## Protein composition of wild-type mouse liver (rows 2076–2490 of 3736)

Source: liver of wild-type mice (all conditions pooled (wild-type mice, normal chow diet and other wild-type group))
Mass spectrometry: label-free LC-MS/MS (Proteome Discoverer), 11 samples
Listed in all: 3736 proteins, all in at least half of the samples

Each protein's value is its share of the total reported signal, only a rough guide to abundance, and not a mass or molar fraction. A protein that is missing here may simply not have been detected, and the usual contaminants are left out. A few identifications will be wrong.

2076. ER membrane protein complex subunit 5 (Mmgt1) [11 ppm]
2077. Large ribosomal subunit protein mL37 (Mrpl37) [11 ppm]
2078. NHL repeat containing 2 (Nhlrc2) [11 ppm]
2079. ATP-binding cassette sub-family F member 3 (Abcf3) [11 ppm]
2080. Density-regulated protein (Denr) [11 ppm]
2081. Lipolysis-stimulated lipoprotein receptor (Lsr) [11 ppm]
2082. Coiled-coil domain-containing protein 22 (Ccdc22) [11 ppm]
2083. Dehydrogenase/reductase SDR family member 11 (Dhrs11) [11 ppm]
2084. Casein kinase II subunit beta (Csnk2b) [11 ppm]
2085. Ethanolamine kinase 2 (Etnk2) [11 ppm]
2086. Protein SEC13 homolog (Sec13) [11 ppm]
2087. Ubiquitin carboxyl-terminal hydrolase 24 (Usp24) [11 ppm]
2088. Ataxin-2 (Atxn2) [11 ppm]
2089. UBIQUITIN_CONJUGAT_2 domain-containing protein (Birc6) [11 ppm]
2090. Uncharacterized protein (Amfr) [11 ppm]
2091. Splicing factor U2AF 65 kDa subunit (U2af2) [11 ppm]
2092. ATP synthase peripheral stalk subunit F6, mitochondrial (Atp5pf) [11 ppm]
2093. Protein FAM98B (Fam98b) [11 ppm]
2094. H/ACA ribonucleoprotein complex subunit (Gar1) [11 ppm]
2095. Uncharacterized protein (Rab32) [11 ppm]
2096. Cleavage and polyadenylation-specificity factor subunit 1 (Cpsf1) [11 ppm]
2097. C2 domain-containing protein 2 (C2cd2) [11 ppm]
2098. Protein S100-A11 (S100a11) [10 ppm]
2099. Probable gluconokinase (Idnk) [10 ppm]
2100. Epidermal growth factor receptor substrate 15-like 1 (Eps15l1) [10 ppm]
2101. Myeloid-derived growth factor (Mydgf) [10 ppm]
2102. Coiled-coil domain-containing protein 25 (Ccdc25) [10 ppm]
2103. Large ribosomal subunit protein mL41 (Mrpl41) [10 ppm]
2104. Protein O-mannosyl-transferase TMEM260 (Tmem260) [10 ppm]
2105. Receptor expression-enhancing protein (Reep5) [10 ppm]
2106. Nuclear pore complex protein Nup93 (Nup93) [10 ppm]
2107. Small nuclear ribonucleoprotein Sm D2 (Snrpd2) [10 ppm]
2108. Glycerophosphocholine phosphodiesterase GPCPD1 (Gpcpd1) [10 ppm]
2109. Solute carrier family 2, facilitated glucose transporter member 9 (Slc2a9) [10 ppm]
2110. CAP-Gly domain-containing linker protein 1 (Clip1) [10 ppm]
2111. Sarcolemmal membrane-associated protein (Slmap) [10 ppm]
2112. Xaa-Pro aminopeptidase 3 (Xpnpep3) [10 ppm]
2113. Growth hormone-inducible transmembrane protein (Ghitm) [10 ppm]
2114. C-Cbl associated protein (Sorbs1) [10 ppm]
2115. PUA domain-containing protein (Dkc1) [10 ppm]
2116. ENSMUSG00000076577 protein (Igkv8-30) [10 ppm]
2117. ATP-dependent zinc metalloprotease YME1L1 (Yme1l1) [10 ppm]
2118. Small nuclear ribonucleoprotein Sm D3 (Snrpd3) [10 ppm]
2119. Methionine aminopeptidase 2 (Metap2) [10 ppm]
2120. Protein MEMO1 (Memo1) [10 ppm]
2121. Dysferlin (Dysf) [10 ppm]
2122. Derlin-2 (Derl2) [10 ppm]
2123. Protein-L-isoaspartate (D-aspartate) O-methyltransferase domain containing 1 (Pcmtd1) [10 ppm]
2124. Mitochondrial import inner membrane translocase subunit Tim9 (Timm9) [10 ppm]
2125. Uncharacterized protein (Vps36) [10 ppm]
2126. Translin-associated protein X (Tsnax) [10 ppm]
2127. Uncharacterized protein (Pex11a) [10 ppm]
2128. Cytochrome P450 CYP4F13 (Cyp4f13) [10 ppm]
2129. STE20-like serine/threonine-protein kinase (Slk) [10 ppm]
2130. Exportin-7 (Xpo7) [10 ppm]
2131. Etoposide-induced protein 2.4 (Ei24) [10 ppm]
2132. Protein kinase domain-containing protein (Map2k3) [10 ppm]
2133. Nuclear ubiquitous casein and cyclin-dependent kinase substrate 1 (Nucks1) [9.9 ppm]
2134. Ribonuclease T2-B (Rnaset2b) [9.9 ppm]
2135. Xaa-Pro dipeptidase (Pepd) [9.9 ppm]
2136. Annexin A3 (Anxa3) [9.9 ppm]
2137. Mitochondrial import inner membrane translocase subunit Tim29 (Timm29) [9.9 ppm]
2138. COP9 signalosome complex subunit 6 (Cops6) [9.9 ppm]
2139. Mitochondrial import inner membrane translocase subunit TIM14 (Dnajc19) [9.9 ppm]
2140. Phosphatidylinositol 4-kinase alpha (Pi4ka) [9.8 ppm]
2141. Centrosomal protein of 85 kDa-like (Cep85l) [9.8 ppm]
2142. Tumor susceptibility gene 101 protein (Tsg101) [9.8 ppm]
2143. Regulation of nuclear pre-mRNA domain-containing protein 1B (Rprd1b) [9.8 ppm]
2144. Toll-interacting protein (Tollip) [9.8 ppm]
2145. Succinate dehydrogenase complex, subunit C, integral membrane protein (Sdhc) [9.7 ppm]
2146. Housekeeping protein DXS254E (DXS254E) [9.7 ppm]
2147. Small nuclear ribonucleoprotein G (Snrpg) [9.7 ppm]
2148. Acylglycerol kinase, mitochondrial (Agk) [9.7 ppm]
2149. UDP-glucuronosyltransferase 1A9 (Ugt1a9) [9.7 ppm]
2150. Prospero homeobox protein 1 (Prox1) [9.7 ppm, found in 10 of 11]
2151. Caspase-3 (Casp3) [9.7 ppm]
2152. Amine oxidase (Maoa) [9.6 ppm]
2153. BRCA2 and CDKN1A-interacting protein (Bccip) [9.6 ppm]
2154. 5'-3' exoribonuclease 2 (Xrn2) [9.6 ppm]
2155. Mitofusin-1 (Mfn1) [9.6 ppm]
2156. Ubiquitin carboxyl-terminal hydrolase 15 (Usp15) [9.5 ppm]
2157. Retinol dehydrogenase 16 (Rdh16) [9.5 ppm]
2158. CD2-associated protein (Cd2ap) [9.5 ppm]
2159. Depdc6-001 (Deptor) [9.5 ppm]
2160. Dehydrogenase/reductase SDR family member 6 (Bdh2) [9.5 ppm]
2161. Optic atrophy 3 protein homolog (Opa3) [9.5 ppm]
2162. UDP-N-acetylglucosamine--peptide N-acetylglucosaminyltransferase 110 kDa subunit (Ogt) [9.5 ppm]
2163. FERM domain-containing protein (Ezr) [9.4 ppm]
2164. CDP-diacylglycerol--inositol 3-phosphatidyltransferase (Cdipt) [9.4 ppm]
2165. Small ribosomal subunit protein uS15m (Mrps15) [9.4 ppm]
2166. Monocarboxylate transporter 10 (Slc16a10) [9.4 ppm]
2167. Lysophospholipase-like protein 1 (Lyplal1) [9.4 ppm]
2168. Uncharacterized protein (Thbs1) [9.4 ppm]
2169. Thymidine phosphorylase (Tymp) [9.3 ppm]
2170. ATP-dependent RNA helicase DHX29 (Dhx29) [9.3 ppm]
2171. Bis(5'-nucleosyl)-tetraphosphatase [asymmetrical] (Nudt2) [9.3 ppm]
2172. Diablo IAP-binding mitochondrial protein (Diablo) [9.3 ppm]
2173. Peptidyl-prolyl cis-trans isomerase FKBP11 (Fkbp11) [9.3 ppm]
2174. Protein C-mannosyl-transferase DPY19L1 (Dpy19l1) [9.3 ppm]
2175. Serine/arginine repetitive matrix protein 1 (Srrm1) [9.3 ppm]
2176. Synaptobrevin homolog YKT6 (Ykt6) [9.2 ppm]
2177. Elongin-C (Eloc) [9.2 ppm]
2178. Proteasome activator complex subunit 4 (Psme4) [9.1 ppm]
2179. Endoplasmic reticulum metallopeptidase 1 (Ermp1) [9.1 ppm]
2180. Neuroblastoma-amplified sequence (Nbas) [9.1 ppm]
2181. Endophilin-B1 (Sh3glb1) [9.1 ppm]
2182. Deoxyguanosine kinase, mitochondrial (Dguok) [9.1 ppm]
2183. Importin subunit alpha-5 (Kpna1) [9.1 ppm]
2184. Oxysterol-binding protein (Osbpl1a) [9 ppm]
2185. Superkiller complex protein 3 (Skic3) [9 ppm]
2186. Uncharacterized protein (Capg) [9 ppm]
2187. YLP motif-containing protein 1 (Ylpm1) [9 ppm]
2188. Glutathione S-transferase LANCL1 (Lancl1) [9 ppm]
2189. Tsfm protein (Tsfm) [9 ppm]
2190. Putative lipid scramblase CLPTM1 (Clptm1) [8.9 ppm]
2191. NudC domain-containing protein 2 (Nudcd2) [8.9 ppm]
2192. Immunoglobulin-binding protein 1 (Igbp1) [8.9 ppm]
2193. Small ribosomal subunit protein mS35 (Mrps35) [8.9 ppm]
2194. Mitochondrial intermediate peptidase (Mipep) [8.9 ppm]
2195. FAST kinase domain-containing protein 4 (Tbrg4) [8.9 ppm]
2196. Arfaptin-1 (Arfip1) [8.8 ppm]
2197. ADP-ribosylhydrolase ARH3 (Adprs) [8.8 ppm]
2198. Apolipoprotein A-V (Apoa5) [8.8 ppm, found in 10 of 11]
2199. Secretory carrier-associated membrane protein (Scamp1) [8.8 ppm]
2200. Glucose-6-phosphate 1-dehydrogenase (G6pdx) [8.8 ppm, found in 10 of 11]
2201. Vacuolar protein sorting-associated protein 26B (Vps26b) [8.8 ppm]
2202. NHP2-like protein 1 (Snu13) [8.8 ppm]
2203. Tubulin--tyrosine ligase-like protein 12 (Ttll12) [8.8 ppm]
2204. Lipase maturation factor 1 (Lmf1) [8.8 ppm]
2205. Palladin (Palld) [8.7 ppm]
2206. Ribulose-phosphate 3-epimerase (Rpe) [8.7 ppm]
2207. RIKEN cDNA 1810009J06 gene (1810009J06Rik) [8.7 ppm]
2208. NmrA-like family domain-containing protein 1 (Nmral1) [8.7 ppm]
2209. ADP-ribosylation factor-like protein 1 (Arl1) [8.7 ppm]
2210. Calcium-independent phospholipase A2-gamma (Pnpla8) [8.7 ppm]
2211. Transmembrane 9 superfamily member (Tm9sf1) [8.7 ppm]
2212. Transcription elongation factor SPT6 (Supt6h) [8.6 ppm]
2213. Large ribosomal subunit protein uL22m (Mrpl22) [8.6 ppm]
2214. Guanine nucleotide-binding protein subunit gamma (Gng12) [8.6 ppm]
2215. Angiotensinogen (Agt) [8.6 ppm]
2216. SPRY domain-containing protein 4 (Spryd4) [8.6 ppm]
2217. Diacylglycerol O-acyltransferase 1 (Dgat1) [8.6 ppm]
2218. Ubiquitin carboxyl-terminal hydrolase MINDY-1 (Mindy1) [8.6 ppm]
2219. Protein phosphatase 1G (Ppm1g) [8.6 ppm]
2220. ATP-binding cassette, sub-family A (ABC1), member 8b (Abca8b) [8.6 ppm]
2221. Far upstream element (FUSE)-binding protein 3 (Fubp3) [8.5 ppm]
2222. FK506-binding protein 15 (Fkbp15) [8.5 ppm]
2223. Phospholipid-transporting ATPase ABCA1 (Abca1) [8.5 ppm]
2224. NPC intracellular cholesterol transporter 1 (Npc1) [8.5 ppm]
2225. TBC1 domain family member 15 (Tbc1d15) [8.5 ppm]
2226. Hist1h1b protein (H1f5) [8.5 ppm]
2227. Maltase-glucoamylase (Mgam) [8.5 ppm]
2228. Cytoglobin (Cygb) [8.5 ppm]
2229. Alpha-mannosidase 2C1 (Man2c1) [8.5 ppm]
2230. U2 snRNP-associated SURP motif-containing protein (U2surp) [8.5 ppm]
2231. Interferon-inducible double-stranded RNA-dependent protein kinase activator A (Prkra) [8.5 ppm]
2232. Lipase maturation factor 2 (Lmf2) [8.5 ppm]
2233. NAD-dependent protein deacetylase sirtuin-3 (Sirt3) [8.4 ppm]
2234. High mobility group protein B2 (Hmgb2) [8.4 ppm]
2235. Lysosomal phospholipase A and acyltransferase (Pla2g15) [8.4 ppm]
2236. Amidophosphoribosyltransferase (Ppat) [8.4 ppm]
2237. Nucleoside diphosphate kinase 3 (Nme3) [8.4 ppm]
2238. Ras GTPase-activating-like protein IQGAP1 (Iqgap1) [8.4 ppm]
2239. 1-phosphatidylinositol 4,5-bisphosphate phosphodiesterase gamma (Plcg1) [8.4 ppm]
2240. Anion exchange protein (Slc4a4) [8.4 ppm]
2241. Uncharacterized protein (Tcea1) [8.3 ppm]
2242. RIBOSOMAL_L9 domain-containing protein (Mrpl9) [8.3 ppm]
2243. Phosphopentomutase (Pgm2) [8.3 ppm]
2244. Cyclin-G-associated kinase (Gak) [8.3 ppm]
2245. Lipid droplet-associated hydrolase (Ldah) [8.3 ppm]
2246. Amino acid transporter heavy chain SLC3A2 (Slc3a2) [8.3 ppm]
2247. 39S ribosomal protein L3, mitochondrial (Mrpl3) [8.3 ppm]
2248. Alpha-1,3/1,6-mannosyltransferase ALG2 (Alg2) [8.3 ppm]
2249. Sodium/potassium-transporting ATPase subunit beta-3 (Atp1b3) [8.3 ppm]
2250. Tropomyosin beta chain (Tpm2) [8.3 ppm]
2251. Vacuolar-sorting protein SNF8 (Snf8) [8.3 ppm]
2252. Eukaryotic translation initiation factor 3 subunit M (Eif3m) [8.2 ppm]
2253. RNA helicase (Ddx39) [8.2 ppm]
2254. Large ribosomal subunit protein uL24m (Mrpl24) [8.2 ppm]
2255. AP-3 complex subunit mu-1 (Ap3m1) [8.1 ppm]
2256. Protein-glucosylgalactosylhydroxylysine glucosidase (Pgghg) [8.1 ppm]
2257. Mitogen-activated protein kinase 14 (Mapk14) [8.1 ppm]
2258. BRISC and BRCA1-A complex member 1 (Babam1) [8.1 ppm]
2259. Ig-like domain-containing protein (Icam1) [8.1 ppm]
2260. Serine/threonine-protein phosphatase 2A 55 kDa regulatory subunit B (Ppp2r2a) [8.1 ppm]
2261. Scaffold attachment factor B1 (Safb) [8.1 ppm]
2262. Protein SGT1 homolog (Sugt1) [8.1 ppm]
2263. Beta-mannosidase (Manba) [8.1 ppm]
2264. Transmembrane anterior posterior transformation protein 1 (Tapt1) [8.1 ppm]
2265. Poly(U)-binding-splicing factor PUF60 (Puf60) [8 ppm]
2266. Heterogeneous nuclear ribonucleoprotein A0 (Hnrnpa0) [8 ppm, found in 10 of 11]
2267. Apolipoprotein C-III (Apoc3) [8 ppm]
2268. COMM domain containing 2 (Commd2) [8 ppm]
2269. DDB1- and CUL4-associated factor 8 (Dcaf8) [8 ppm]
2270. Translation initiation factor IF-2, mitochondrial (Mtif2) [8 ppm]
2271. Muscleblind-like protein 1 (Mbnl1) [8 ppm]
2272. Large ribosomal subunit protein mL38 (Mrpl38) [8 ppm]
2273. Peroxisomal membrane protein 11C (Pex11g) [8 ppm]
2274. Ragulator complex protein LAMTOR1 (Lamtor1) [8 ppm]
2275. Alpha-1-acid glycoprotein 1 (Orm1) [8 ppm]
2276. LanC-like protein 2 (Lancl2) [8 ppm]
2277. Large ribosomal subunit protein mL49 (Mrpl49) [8 ppm]
2278. G-rich sequence factor 1 (Grsf1) [8 ppm]
2279. Protein mono-ADP-ribosyltransferase PARP4 (Parp4) [7.9 ppm]
2280. Sorting nexin 1 (Snx1) [7.9 ppm]
2281. IRF tryptophan pentad repeat domain-containing protein (Irf3) [7.9 ppm]
2282. Mitochondrial potassium channel ATP-binding subunit (Abcb8) [7.9 ppm]
2283. DNA-directed RNA polymerase II subunit RPB2 (Polr2b) [7.9 ppm]
2284. Tetraspanin (Cd82) [7.9 ppm]
2285. Rho GDP-dissociation inhibitor 2 (Arhgdib) [7.9 ppm]
2286. Putative phospholipase B-like 2 (Plbd2) [7.9 ppm]
2287. Slc22a18 protein (Slc22a18) [7.8 ppm]
2288. DIS3-like exonuclease 2 (Dis3l2) [7.8 ppm]
2289. DnaJ homolog subfamily B member 4 (Dnajb4) [7.8 ppm]
2290. ERO1-like protein alpha (Ero1a) [7.8 ppm]
2291. RNA-binding protein Raly (Raly) [7.7 ppm]
2292. Thioredoxin domain-containing protein 15 (Txndc15) [7.7 ppm]
2293. ASL1/Herc2 fusion protein (C6EQH2) [7.7 ppm, found in 9 of 11]
2294. Aspartylglucosaminidase (Aga) [7.7 ppm]
2295. Syntaxin-8 (Stx8) [7.6 ppm]
2296. Switch-associated protein 70 (Swap70) [7.6 ppm]
2297. Thioredoxin, mitochondrial (Txn2) [7.6 ppm]
2298. L-lactate dehydrogenase B chain (Ldhb) [7.6 ppm]
2299. Trimethyllysine dioxygenase, mitochondrial (Tmlhe) [7.6 ppm]
2300. Small ribosomal subunit protein uS7m (Mrps7) [7.6 ppm]
2301. Partner of Y14 and mago (Pym1) [7.5 ppm]
2302. Uncharacterized protein (Bcas2) [7.5 ppm]
2303. Ankyrin-1 (Ank1) [7.5 ppm]
2304. DENN domain-containing protein 4C (Dennd4c) [7.5 ppm]
2305. Retinol dehydrogenase 13 (Rdh13) [7.5 ppm]
2306. Prostamide/prostaglandin F synthase (Prxl2b) [7.5 ppm]
2307. Carbonic anhydrase-related protein (Ca8) [7.5 ppm]
2308. Stromal membrane-associated protein 2 (Smap2) [7.5 ppm]
2309. Transmembrane protein 33 (Tmem33) [7.5 ppm]
2310. Protein RER1 (Rer1) [7.4 ppm]
2311. RNA-binding protein 8A (Rbm8a) [7.4 ppm]
2312. Serine/threonine-protein phosphatase 2A 56 kDa regulatory subunit (Ppp2r5d) [7.4 ppm]
2313. E3 ubiquitin-protein ligase BRE1A (Rnf20) [7.4 ppm]
2314. Serine/arginine repetitive matrix protein 2 (Srrm2) [7.4 ppm]
2315. Golgi-specific brefeldin A-resistance guanine nucleotide exchange factor 1 (Gbf1) [7.4 ppm]
2316. Tyrosine-protein kinase CSK (Csk) [7.4 ppm]
2317. Transporter (Slc6a12) [7.4 ppm]
2318. Tyrosine aminotransferase (Tat) [7.4 ppm]
2319. Mitochondrial import inner membrane translocase subunit Tim23 (Timm23) [7.4 ppm]
2320. m-AAA protease-interacting protein 1, mitochondrial (Maip1) [7.4 ppm]
2321. SWI/SNF-related matrix-associated actin-dependent regulator of chromatin subfamily A member 5 (Smarca5) [7.4 ppm]
2322. Transmembrane protein 256 (Tmem256) [7.4 ppm]
2323. 2-hydroxyacyl-CoA lyase 2 (Ilvbl) [7.3 ppm, found in 10 of 11]
2324. Protein disulfide isomerase Creld2 (Creld2) [7.3 ppm]
2325. Arginine and glutamate-rich protein 1 (Arglu1) [7.3 ppm]
2326. WD40 repeat-containing protein SMU1 (Smu1) [7.3 ppm]
2327. Pinin (Pnn) [7.3 ppm]
2328. ATP-dependent 6-phosphofructokinase, muscle type (Pfkm) [7.3 ppm]
2329. Cisd3 protein (Cisd3) [7.2 ppm]
2330. Predicted gene 20431 (Gm20431) [7.2 ppm]
2331. Uncharacterized protein (Mta2) [7.2 ppm]
2332. Translation initiation factor eIF2B subunit delta (Eif2b4) [7.2 ppm]
2333. Acyl-Coenzyme A dehydrogenase family, member 12 (Acad12) [7.2 ppm]
2334. Protein RUFY3 (Rufy3) [7.2 ppm]
2335. Translation initiation factor eIF2B subunit beta (Eif2b2) [7.1 ppm]
2336. Glutathione peroxidase 3 (Gpx3) [7.1 ppm]
2337. Vesicle-associated membrane protein 8 (Vamp8) [7.1 ppm]
2338. TAF15 RNA polymerase II, TATA box binding protein (TBP)-associated factor (Taf15) [7.1 ppm]
2339. Golgi integral membrane protein 4 (Golim4) [7.1 ppm]
2340. Phospholemman (Fxyd1) [7.1 ppm]
2341. Armadillo repeat-containing protein 1 (Armc1) [7.1 ppm]
2342. Alpha-amylase 1 (Amy1) [7.1 ppm]
2343. COMM domain-containing protein 3 (Commd3) [7 ppm]
2344. Peptidyl-prolyl cis-trans isomerase (Ppil1) [7 ppm]
2345. Receptor-type tyrosine-protein phosphatase F (Ptprf) [7 ppm]
2346. Rab3 GTPase-activating protein non-catalytic subunit (Rab3gap2) [7 ppm]
2347. Ube2l6 protein (Ube2l6) [7 ppm]
2348. Adaptor-related protein complex 3, sigma 1 subunit (Ap3s1) [7 ppm]
2349. Protein SCO2 homolog, mitochondrial (Sco2) [7 ppm]
2350. ER membrane protein complex subunit 10 (Emc10) [7 ppm]
2351. Uncharacterized protein (Mtch1) [7 ppm]
2352. DnaJ homolog subfamily B member 12 (Dnajb12) [7 ppm]
2353. SUMO-conjugating enzyme UBC9 (Ube2i) [7 ppm]
2354. Protein Mpv17 (Mpv17) [7 ppm]
2355. Calpastatin (Cast) [7 ppm]
2356. Uncharacterized protein (Ctsl) [6.9 ppm]
2357. 5'-AMP-activated protein kinase subunit gamma-1 (Prkag1) [6.9 ppm]
2358. Collagen alpha-1(XVIII) chain (Col18a1) [6.9 ppm]
2359. Epidermal growth factor receptor substrate 15 (Eps15) [6.9 ppm]
2360. U6 snRNA-associated Sm-like protein LSm3 (Lsm3) [6.9 ppm]
2361. Interferon-induced very large GTPase 1 (Gvin1) [6.9 ppm]
2362. Uncharacterized protein (Rsl1d1) [6.9 ppm]
2363. Rho guanine nucleotide exchange factor 12 (Arhgef12) [6.9 ppm]
2364. Complement component C8 beta chain (C8b) [6.9 ppm]
2365. RNA-binding protein 47 (Rbm47) [6.9 ppm]
2366. Vac14_Fab1_bd domain-containing protein (Vac14) [6.9 ppm]
2367. Glutathione S-transferase Mu 5 (Gstm5) [6.9 ppm]
2368. Nck-associated protein 1 (Nckap1) [6.9 ppm]
2369. ATP-dependent RNA helicase DHX30 (Dhx30) [6.9 ppm]
2370. Phosphatidate cytidylyltransferase 2 (Cds2) [6.8 ppm]
2371. Protein archease (Zbtb8os) [6.8 ppm]
2372. BolA-like protein 1 (Bola1) [6.8 ppm]
2373. Serine/threonine-protein phosphatase 2A 56 kDa regulatory subunit alpha isoform (Ppp2r5a) [6.8 ppm]
2374. Ubiquitin-like modifier-activating enzyme 5 (Uba5) [6.8 ppm]
2375. NEDD8-activating enzyme E1 regulatory subunit (Nae1) [6.8 ppm]
2376. ERO1-like protein beta (Ero1b) [6.8 ppm]
2377. Dihydroorotate dehydrogenase (quinone), mitochondrial (Dhodh) [6.8 ppm, found in 10 of 11]
2378. Sister chromatid cohesion protein PDS5 homolog B (Pds5b) [6.7 ppm]
2379. Long-chain-fatty-acid--CoA ligase 4 (Acsl4) [6.7 ppm]
2380. Serine/threonine-protein kinase Sgk2 (Sgk2) [6.7 ppm]
2381. Iron-sulfur cluster assembly factor IBA57, mitochondrial (Iba57) [6.7 ppm]
2382. Zinc finger CCCH domain-containing protein 15 (Zc3h15) [6.7 ppm]
2383. Calmin (Clmn) [6.7 ppm]
2384. WD repeat-containing protein 61 (Wdr61) [6.6 ppm]
2385. 1-acyl-sn-glycerol-3-phosphate acyltransferase gamma (Agpat3) [6.6 ppm]
2386. Large ribosomal subunit protein uL11m (Mrpl11) [6.6 ppm]
2387. Dehydrogenase/reductase SDR family member 7B (Dhrs7b) [6.6 ppm]
2388. Heat shock 70 kDa protein 1-like (Hspa1l) [6.6 ppm, found in 10 of 11]
2389. Band 4.1-like protein 2 (Epb41l2) [6.6 ppm]
2390. Ubiquitin carboxyl-terminal hydrolase 19 (Usp19) [6.6 ppm]
2391. Phosphomevalonate kinase (Pmvk) [6.6 ppm]
2392. Large ribosomal subunit protein uL23m (Mrpl23) [6.6 ppm]
2393. Signal peptidase complex subunit 1 (Spcs1) [6.6 ppm]
2394. 3-oxo-5-alpha-steroid 4-dehydrogenase (Srd5a1) [6.6 ppm]
2395. FAS-associated death domain protein (Fadd) [6.6 ppm]
2396. DCN1-like protein (Q3TMV8) [6.5 ppm]
2397. Choline/ethanolamine kinase (Chkb) [6.5 ppm]
2398. Cytosolic acyl coenzyme A thioester hydrolase (Acot7) [6.5 ppm]
2399. Aup1 protein (Aup1) [6.5 ppm]
2400. Protein canopy homolog 3 (Cnpy3) [6.5 ppm]
2401. Golgi SNAP receptor complex member 2 (Gosr2) [6.5 ppm]
2402. Ubiquitin-fold modifier 1 (Ufm1) [6.5 ppm]
2403. Inverted formin-2 (Inf2) [6.4 ppm]
2404. Ras-related protein Rab-21 (Rab21) [6.4 ppm]
2405. RNA-binding protein FXR1 (Fxr1) [6.4 ppm]
2406. Lysophospholipid acyltransferase 5 (Lpcat3) [6.4 ppm]
2407. Magnesium-dependent phosphatase 1 (Mdp1) [6.4 ppm]
2408. Prostaglandin reductase 1 (Ptgr1) [6.4 ppm]
2409. Serine/arginine-rich-splicing factor 4 (Srsf4) [6.4 ppm]
2410. Bcl-2-associated transcription factor 1 (Bclaf1) [6.4 ppm]
2411. Iron-sulfur cluster assembly enzyme ISCU (Iscu) [6.4 ppm]
2412. Transcription elongation factor SPT5 (Supt5h) [6.4 ppm]
2413. Apolipoprotein A-II (Apoa2) [6.4 ppm]
2414. Trafficking protein particle complex subunit (Trappc3) [6.4 ppm]
2415. Zinc finger ZZ-type and EF-hand domain-containing protein 1 (Zzef1) [6.4 ppm]
2416. Ribosomal protein eL22-like 1 (Rpl22l1) [6.4 ppm]
2417. V-type proton ATPase subunit a (Atp6v0a1) [6.3 ppm]
2418. Uncharacterized protein (Cyp4b1) [6.3 ppm]
2419. V-type proton ATPase subunit a (Tcirg1) [6.3 ppm]
2420. Carboxypeptidase N subunit 2 (Cpn2) [6.3 ppm]
2421. Probable E3 ubiquitin-protein ligase HERC4 (Herc4) [6.3 ppm]
2422. Sec1 family domain-containing protein 2 (Scfd2) [6.3 ppm]
2423. MOB kinase activator 1B (Mob1b) [6.3 ppm]
2424. Transferrin receptor protein 1 (Tfrc) [6.3 ppm]
2425. Ras-related protein R-Ras2 (Rras2) [6.2 ppm]
2426. Cytoskeleton-associated protein 5 (Ckap5) [6.2 ppm]
2427. Charged multivesicular body protein 1a (Chmp1a) [6.2 ppm]
2428. Small ribosomal subunit protein bS6m (Mrps6) [6.2 ppm]
2429. HCLS1-associated protein X-1 (Hax1) [6.2 ppm]
2430. Adenylosuccinate synthetase isozyme 1 (Adss1) [6.2 ppm]
2431. Tumor protein D52 (Tpd52) [6.2 ppm]
2432. SERPIN domain-containing protein (Serpinh1) [6.2 ppm]
2433. Serine/threonine-protein phosphatase PP1-beta catalytic subunit (Ppp1cb) [6.2 ppm]
2434. Pgam5 protein (Pgam5) [6.2 ppm]
2435. Protein phosphatase 1F (Ppm1f) [6.1 ppm]
2436. Protein jagunal homolog 1 (Jagn1) [6.1 ppm]
2437. Aminoacyl tRNA synthase complex-interacting multifunctional protein 2 (Aimp2) [6.1 ppm, found in 10 of 11]
2438. Uncharacterized protein (Apoh) [6.1 ppm]
2439. Protein Hook homolog 3 (Hook3) [6.1 ppm]
2440. U6 snRNA-associated Sm-like protein LSm8 (Lsm8) [6.1 ppm]
2441. Prosaposin (Psap) [6.1 ppm]
2442. Testis-expressed protein 264 homolog (Tex264) [6.1 ppm]
2443. Epididymis-specific alpha-mannosidase (Man2b2) [6.1 ppm]
2444. SAPS domain family, member 1 (Ppp6r1) [6 ppm]
2445. Target of Myb protein 1 (Tom1) [6 ppm]
2446. Ubiquitin-protein ligase E3A (Ube3a) [6 ppm]
2447. La-related protein 4 (Larp4) [6 ppm]
2448. Interferon-induced protein with tetratricopeptide repeats 3 (Ifit3) [6 ppm, found in 10 of 11]
2449. Cytochrome P450 2B10 (Cyp2b10) [6 ppm]
2450. U6 snRNA-associated Sm-like protein LSm4 (Lsm4) [6 ppm]
2451. Small ubiquitin-related modifier 2 (Sumo2) [6 ppm]
2452. Large ribosomal subunit protein uL10m (Mrpl10) [6 ppm]
2453. NTF2 domain-containing protein (Q3U8H8) [6 ppm]
2454. Isochorismatase domain-containing protein 2B (Isoc2b) [6 ppm]
2455. Presenilins-associated rhomboid-like protein, mitochondrial (Parl) [6 ppm]
2456. Epithelial splicing regulatory protein 2 (Esrp2) [5.9 ppm]
2457. Uncharacterized protein (Ndrg1) [5.9 ppm]
2458. Golgi resident protein GCP60 (Acbd3) [5.9 ppm]
2459. Protein YIPF4 (Yipf4) [5.9 ppm, found in 9 of 11]
2460. Motile sperm domain-containing protein 2 (Mospd2) [5.9 ppm]
2461. ER membrane protein complex subunit 3 (Emc3) [5.9 ppm]
2462. Developmentally-regulated GTP-binding protein 2 (Drg2) [5.9 ppm]
2463. UMP-CMP kinase 2, mitochondrial (Cmpk2) [5.9 ppm]
2464. cDNA fis, clone TRACH2008583,highly similar to CYTOCHROME P450 4A8 (Cyp4a12b) [5.9 ppm]
2465. Uncharacterized protein (Oxa1l) [5.9 ppm]
2466. Large ribosomal subunit protein bL28m (Mrpl28) [5.8 ppm]
2467. D-aminoacyl-tRNA deacylase 2 (Dtd2) [5.8 ppm]
2468. Complex I intermediate-associated protein 30, mitochondrial (Ndufaf1) [5.8 ppm]
2469. 55 kDa erythrocyte membrane protein (Mpp1) [5.8 ppm]
2470. Activating signal cointegrator 1 complex subunit 3 (Ascc3) [5.8 ppm]
2471. 28S ribosomal protein S18b, mitochondrial (Mrps18b) [5.8 ppm]
2472. Programmed cell death protein 5 (Pdcd5) [5.8 ppm]
2473. LYR motif-containing protein 4 (Lyrm4) [5.8 ppm]
2474. Bone marrow stromal antigen 2 (Bst2) [5.8 ppm]
2475. Uncharacterized protein (Zpr1) [5.8 ppm]
2476. 6-pyruvoyl tetrahydrobiopterin synthase (Pts) [5.7 ppm]
2477. Uncharacterized protein (Casp8) [5.7 ppm]
2478. Inter-alpha-trypsin inhibitor heavy chain H3 (Itih3) [5.7 ppm]
2479. WASH complex subunit 4 (Washc4) [5.7 ppm]
2480. Mitochondrial import receptor subunit TOM34 (Tomm34) [5.7 ppm]
2481. Solute carrier family 39 (Slc39a7) [5.7 ppm, found in 10 of 11]
2482. Cytochrome c oxidase subunit 1 (COX1) [5.7 ppm]
2483. Protoporphyrinogen oxidase (Ppox) [5.7 ppm]
2484. Transport and Golgi organization 2 homolog (Tango2) [5.7 ppm]
2485. Selenoprotein F (Selenof) [5.7 ppm]
2486. Collagen, type IV, alpha 2 (Col4a2) [5.7 ppm]
2487. Alsin (Als2) [5.7 ppm]
2488. Syntaxin-5 (Stx5) [5.6 ppm]
2489. ADP-ribosylation factor-like protein 8A (Arl8a) [5.6 ppm]
2490. Rangap1 protein (Rangap1) [5.6 ppm]